# FNTB (Protein farnesyltransferase subunit beta), Homo sapiens (entries 1 to 189 of 379)

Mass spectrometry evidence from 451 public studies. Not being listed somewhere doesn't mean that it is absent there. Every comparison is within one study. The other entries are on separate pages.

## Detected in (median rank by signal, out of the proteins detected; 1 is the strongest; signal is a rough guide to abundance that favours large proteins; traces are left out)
• Hs 578T cells  rank 1100 of 5500 (1 study)
• SCaBER cells  rank 1300 of 5400 (1 study)
• pelvis bone marrow  rank 1500 of 5500 (1 study)
• MNT-1 cells  rank 1600 of 5800 (2 studies, 940 to 2200)
• HEL cells  rank 1600 of 5500 (1 study)
• trophectoderm-like cells  rank 2100 of 8600 (1 study)
• telencephalic organoids  rank 1700 of 5900 (1 study)
• dental pulp stem cells  rank 1500 of 4400 (1 study)
• choroid plexus organoids  rank 1900 of 6300 (1 study)
• colon cancer cells  rank 2000 of 6100 (1 study)
• NBL-S cells  rank 1600 of 3900 (1 study)
• myotubes  rank 1900 of 4800 (1 study)
• HD-MB03 cells  rank 1800 of 4300 (2 studies, 580 to 3100)
• skin organoid epidermis  rank 2300 of 7100 (1 study)
• medulla oblongata  rank 1500 of 2900 (1 study)
• epidermis of skin equivalent  rank 1700 of 3700 (1 study)
• head and neck squamous cell carcinoma tumor  rank 2700 of 9200 (1 study)
• iPSC-derived midbrain progenitor cells  rank 2400 of 6700 (1 study)
• white matter  rank 1800 of 3600 (1 study)
• DU145 cells  rank 2400 of 6200 (2 studies, 1500 to 3300)
• organotypic epidermis  rank 2500 of 6700 (1 study)
• left ventricle myocardium  rank 1600 of 2700 (1 study)
• skeletal muscle  rank 2100 of 4400 (4 studies, 1400 to 2800)
• Merkel cell carcinoma xenograft tumor (Homo sapiens with Mus musculus)  rank 3300 of 11000 (1 study)
• MM6 cells  rank 2400 of 5900 (1 study)
• 143B cells  rank 2100 of 4500 (1 study)
• MV4-11 cells  rank 2700 of 7000 (4 studies, 1900 to 4100)
• COR-L24 cells  rank 2900 of 8500 (1 study)
• PC-3 cells  rank 2600 of 6600 (6 studies, 1900 to 3300)
• EGI-1 cells  rank 2500 of 5800 (1 study)
• T47D cells  rank 2400 of 5300 (4 studies, 540 to 3800)
• U-87 MG cells  rank 2400 of 5500 (2 studies, 1500 to 3300)
• BE(2)-C cells  rank 2800 of 7400 (1 study)
• anterior lens capsule  rank 2400 of 5500 (1 study)
• low-grade serous ovarian cancer cells  rank 1900 of 3400 (1 study)
• MelJuSo cells  rank 2700 of 6700 (1 study)
• skin  rank 2400 of 5200 (3 studies, 1400 to 3000)
• right ventricle myocardium  rank 1700 of 2600 (1 study)
• UT-7 cells  rank 2600 of 5900 (1 study)
• limbal epithelial stem cells  rank 2200 of 4100 (1 study)
• tear fluid  rank 1800 of 2800 (2 studies, 1700 to 1900)
• teratoma  rank 2000 of 3400 (1 study)
• brainstem  rank 2200 of 4000 (1 study)
• microglia  rank 2900 of 7200 (1 study)
• myocardium  rank 2700 of 6000 (1 study)
• MEG-01 cells  rank 2900 of 7300 (2 studies, 2600 to 3200)
• SUM159PT cells  rank 2700 of 6000 (2 studies, 1800 to 3500)
• brain  rank 2400 of 4700 (3 studies, 2100 to 3100)
• BT-474 cells  rank 2700 of 6100 (3 studies, 680 to 3400)
• HAP1 cells  rank 2900 of 7100 (7 studies, 2000 to 3800)
• high-grade glioma  rank 2300 of 4600 (1 study)
• lymphoma cell lines  rank 3300 of 9100 (1 study)
• HepAD38 cells  rank 2300 of 4400 (1 study)
• placenta barrier model  rank 2900 of 7000 (1 study)
• NCI-H660 cells  rank 3400 of 9500 (1 study)
• parietal cortex  rank 2200 of 3700 (1 study)
• A2780 cells  rank 3100 of 7600 (2 studies, 2600 to 3600)
• KG-1a cells  rank 2800 of 6000 (1 study)
• pelvis  rank 2600 of 5400 (1 study)
• SK-MEL-239 cells  rank 2400 of 4700 (1 study)
• right atrial appendage  rank 2300 of 3900 (1 study)
• articular chondrocytes  rank 3100 of 7200 (1 study)
• exocrine pancreas  rank 3000 of 6700 (1 study)
• EOL-1 cells  rank 2800 of 5900 (1 study)
• platelets  rank 2200 of 3800 (2 studies, 1800 to 2700)
• MOLM-13 cells  rank 3200 of 7600 (2 studies, 3000 to 3400)
• colorectal cancer organoids  rank 2900 of 6400 (1 study)
• blood neutrophils  rank 2400 of 4400 (4 studies, 2100 to 3400)
• A549 cells (Homo sapiens with Human adenovirus C serotype 5)  rank 2800 of 5600 (1 study)
• HepG2 cells  rank 3300 of 7900 (10 studies, middle half 3100 to 3700)
• femoral artery  rank 2200 of 3600 (1 study)
• OECM-1 cells  rank 3000 of 6700 (1 study)
• iPSC-derived neurons  rank 3200 of 7500 (4 studies, 2400 to 3600)
• ME-1 cells  rank 2800 of 5800 (1 study)
• cholangiocytes  rank 3200 of 7500 (1 study)
• BxPC-3 cells  rank 2200 of 3400 (1 study)
• bone marrow stromal stem cells  rank 2300 of 3700 (1 study)
• stratum corneum  rank 2200 of 3500 (1 study)
• HT-29 cells  rank 3600 of 9100 (3 studies, 2800 to 5100)
• RS4;11 cells  rank 2900 of 5800 (1 study)
• NCI-H1975 cells  rank 3300 of 7900 (1 study)
• PL-21 cells  rank 2900 of 5700 (1 study)
• neutrophils  rank 2700 of 5000 (1 study)
• lentoid bodies  rank 3500 of 8700 (1 study)
• skeletal muscle myotubes  rank 2300 of 3600 (1 study)
• stem cell-derived islets  rank 2600 of 4700 (1 study)
• heart  rank 2500 of 4200 (1 study)
• MUTZ-3 cells  rank 2500 of 4200 (1 study)
• A549 cells (Homo sapiens with Influenza B virus)  rank 2800 of 5300 (1 study)
• AML cells  rank 3000 of 6200 (2 studies, 2700 to 3300)
• HEK293 Flp-In cells  rank 3500 of 8400 (1 study)
• neural progenitor cells  rank 3300 of 7300 (3 studies, 2400 to 4300)
• Flp-In 293 cells  rank 3400 of 7700 (1 study)
• intestinal epithelial cell monolayers  rank 2900 of 5500 (1 study)
• dermal fibroblasts  rank 2900 of 5700 (5 studies, 2400 to 3300)
• cancer-associated fibroblasts  rank 3200 of 6700 (2 studies, 2400 to 4000)
• PEER cells  rank 2300 of 3400 (1 study)
• WM239A cells  rank 3300 of 7200 (1 study)
• U-937 cells  rank 3000 of 5800 (1 study)
• sperm  rank 2800 of 5000 (4 studies, 1500 to 3200)
• A549 cells  rank 3400 of 7400 (14 studies, middle half 2800 to 4100)
• HEK293 cells  rank 3300 of 7200 (18 studies, middle half 2900 to 4300)
• A549 cells (Homo sapiens with Influenza A virus)  rank 2900 of 5600 (3 studies, 2800 to 3400)
• A549-ACE2 cells (Homo sapiens with Severe acute respiratory syndrome coronavirus 2)  rank 2700 of 4800 (1 study)
• HCT-15 cells  rank 2900 of 5400 (1 study)
• KG-1 cells  rank 3100 of 6000 (1 study)
• LOUCY cells  rank 2400 of 3600 (1 study)
• HUVEC  rank 3400 of 7500 (4 studies, 3000 to 3900)
• HPAC cells  rank 3100 of 6100 (1 study)
• A549-hACE2 cells  rank 3200 of 6700 (1 study)
• H441 cells  rank 3500 of 7700 (2 studies, 3000 to 3900)
• A549-ACE2 cells (Homo sapiens with Severe acute respiratory syndrome-related coronavirus)  rank 2800 of 4800 (1 study)
• THP-1 macrophages (Homo sapiens with Vaccinia virus)  rank 3400 of 7200 (1 study)
• HEK293T cells  rank 3400 of 7100 (17 studies, middle half 3100 to 3700)
• heart left ventricle  rank 3300 of 6800 (2 studies, 2600 to 3900)
• A549-hACE2 cells (Homo sapiens with Severe acute respiratory syndrome coronavirus 2)  rank 3300 of 6700 (1 study)
• U2OS cells  rank 3400 of 7100 (4 studies, 2800 to 3800)
• ALL-SIL cells  rank 2300 of 3300 (1 study)
• H460 cells  rank 3200 of 6500 (1 study)
• bone marrow mesenchymal stromal cells  rank 3100 of 5800 (1 study)
• liver sinusoidal endothelial cells  rank 3300 of 6800 (1 study)
• iPSC-derived midbrain dopaminergic neurons  rank 3300 of 6800 (2 studies, 3200 to 3500)
• LNCaP cells  rank 3300 of 6600 (3 studies, 2800 to 4500)
• Mono-Mac-6 cells  rank 3100 of 6000 (1 study)
• embryonic stem cells  rank 3400 of 7200 (3 studies, 3100 to 5500)
• glioma stem cells  rank 3700 of 8500 (2 studies, 3600 to 3900)
• RCC4 cells  rank 3200 of 6300 (1 study)
• blastocyst  rank 3100 of 5800 (1 study)
• H1299 cells  rank 3500 of 7500 (2 studies, 3400 to 3700)
• induced pluripotent stem cells  rank 3600 of 7800 (9 studies, middle half 3500 to 3900)
• iPSC-derived microglia  rank 3300 of 6700 (2 studies, 3300 to 3400)
• leukemic stem/progenitor cells  rank 3600 of 7800 (1 study)
• iPSC-derived endothelial cells  rank 3400 of 6700 (1 study)
• stem cell-derived cerebral organoids  rank 3000 of 5600 (1 study)
• THP-1 macrophages  rank 3000 of 5500 (4 studies, 2200 to 3800)
• soleus muscle  rank 2400 of 3600 (1 study)
• synovial fibroblasts  rank 3200 of 6000 (1 study)
• tonsil  rank 2900 of 5000 (1 study)
• dermal lymphatic endothelial cells  rank 2800 of 4600 (1 study)
• Ewing sarcoma cells  rank 3500 of 7300 (1 study)
• SK-MEL-147 cells  rank 3700 of 8000 (1 study)
• synovial membrane  rank 3400 of 7000 (1 study)
• OPM-2 cells  rank 3700 of 8100 (1 study)
• A549-ACE2 cells  rank 2700 of 4300 (1 study)
• OCI-AML3 cells  rank 3200 of 6000 (1 study)
• Jurkat cells  rank 3500 of 7100 (8 studies, middle half 3200 to 3900)
• BT-549 cells  rank 3500 of 7000 (3 studies, 470 to 5100)
• subcutaneous adipose tissue  rank 2900 of 4800 (2 studies, 2100 to 3600)
• iPSC-derived astrocytes  rank 3400 of 6900 (2 studies, 3300 to 3600)
• A431 cells  rank 3700 of 7900 (3 studies, 3000 to 5500)
• colorectal tumor  rank 3700 of 8000 (2 studies, 3200 to 4300)
• liver endothelial cells  rank 3800 of 8400 (1 study)
• SET-2 cells  rank 3200 of 5900 (1 study)
• cerebral organoids  rank 3500 of 7200 (4 studies, 2600 to 4900)
• skull bone marrow  rank 2700 of 4300 (1 study)
• NCI-H2030 cells  rank 3100 of 5600 (2 studies, 2800 to 3500)
• OV81.2 cells  rank 3500 of 7200 (1 study)
• BT-20 cells  rank 2600 of 4000 (1 study)
• LM2 cells  rank 3600 of 7400 (1 study)
• substantia nigra  rank 3000 of 5200 (1 study)
• DLD-1 cells  rank 4100 of 9300 (2 studies, 3500 to 4700)
• AsPC-1 cells  rank 3500 of 6700 (1 study)
• brain microvascular endothelial cells  rank 3000 of 4900 (3 studies, 2800 to 3100)
• differentiated neural progenitor cells  rank 3300 of 5900 (1 study)
• skin tumor  rank 3400 of 6500 (1 study)
• liver  rank 3300 of 6100 (2 studies, 2700 to 4000)
• lung tumor  rank 2900 of 4700 (1 study)
• pancreatic duct-like organoids  rank 3100 of 5200 (2 studies, 2500 to 3700)
• stem cell-derived cardiomyocyte aggregates  rank 2700 of 4000 (1 study)
• HFFF-TERT fibroblasts (Homo sapiens with human cytomegalovirus)  rank 3300 of 5800 (1 study)
• DAOY cells  rank 3300 of 5900 (2 studies, 2600 to 4100)
• MDA-MB-231 cells  rank 3400 of 6000 (10 studies, middle half 2700 to 4200)
• cardiac endothelial cells  rank 4000 of 8400 (1 study)
• HT-1080 cells  rank 3100 of 5000 (3 studies, 2900 to 4300)
• blood outgrowth endothelial cells  rank 4000 of 8300 (1 study)
• induced neurons  rank 3800 of 7600 (3 studies, 3500 to 3900)
• HEL92.1.7 cells  rank 3300 of 5800 (1 study)
• intestinal organoid monolayers (Homo sapiens with microbial community)  rank 3500 of 6300 (1 study)
• UM-UC-3 cells  rank 3200 of 5200 (1 study)
• HK-2 cells (Homo sapiens with Severe acute respiratory syndrome coronavirus 2)  rank 2900 of 4300 (1 study)
• pancreatic islets  rank 3700 of 6900 (1 study)
• MCF10A cells  rank 3800 of 7400 (3 studies, 2800 to 4500)
• mesenchymal stem cells  rank 3800 of 7500 (1 study)
• interventricular septum  rank 3300 of 5400 (1 study)
• OVCAR-8 cells  rank 3500 of 6300 (2 studies, 2600 to 4400)
• Ramos cells  rank 3000 of 4500 (1 study)
• ovarian tumor  rank 3800 of 7300 (3 studies, 2500 to 4700)
• cardiac organoids  rank 3600 of 6600 (1 study)
• Huh7 cells  rank 4200 of 9000 (4 studies, 300 to 4500)